**yugP (Putative membrane protease YugP) in Bacillus subtilis**

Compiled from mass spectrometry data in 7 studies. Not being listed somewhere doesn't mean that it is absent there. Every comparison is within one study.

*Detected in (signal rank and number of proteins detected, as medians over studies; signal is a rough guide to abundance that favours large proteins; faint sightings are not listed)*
• spores; no. 520 of 1300 (1 study)
• cultured cells; no. 1100 of 1700 (3 studies, 710 to 1200)
• pellicle biofilm; no. 1300 of 2500 (1 study)

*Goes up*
• cytosolic proteins of Bacillus subtilis 168 trp+ grown in Belitsky minimal medium; 1 mM diamide for 1 h vs untreated control: quantified only in diamide (n=3)
• Bacillus subtilis PY79 wild-type cells; 3% ethanol (60 min) vs untreated: 2.3x (n=3)
• Bacillus subtilis PY79 cells with clean deletion of rsbRA-rsbS and all other stressosome components; 3% ethanol (60 min) vs untreated, in stressosome deletion strain: 2.6x (n=3)
• Bacillus subtilis PY79 cells with stop codons in rsbRA and rsbS and deletion of other stressosome components; 3% ethanol (60 min) vs untreated, in rsbRA/rsbS stop-codon strain: 2x (n=3)